== Daphnia magna APZ42_028520 (3'-phosphoadenosine-5'-phosphosulfate synthase) ==

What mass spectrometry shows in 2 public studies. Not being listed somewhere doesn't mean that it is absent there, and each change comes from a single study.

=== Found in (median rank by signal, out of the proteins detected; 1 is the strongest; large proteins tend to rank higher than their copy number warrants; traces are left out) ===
gut	rank 73 of 5000 (1 study)
whole body	rank 140 of 4400 (1 study)
whole organism	rank 540 of 2300 (1 study)

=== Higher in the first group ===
polystyrene microplastics vs control, in whole Daphnia magna: 2.2× (n=5)